Chlorocebus sabaeus FOXP1, Fork-head domain-containing protein

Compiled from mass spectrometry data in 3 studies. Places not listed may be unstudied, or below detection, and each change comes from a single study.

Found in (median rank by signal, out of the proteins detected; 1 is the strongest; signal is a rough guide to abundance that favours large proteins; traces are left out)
* COS-7 cells [rank 2700 of 7900 (1 study)]
* Vero E6 cells (Chlorocebus sabaeus with Severe acute respiratory syndrome coronavirus 2) [rank 2900 of 6100 (1 study)]
* Vero E6 cells [rank 2700 of 5100 (2 studies, 2600 to 2800)]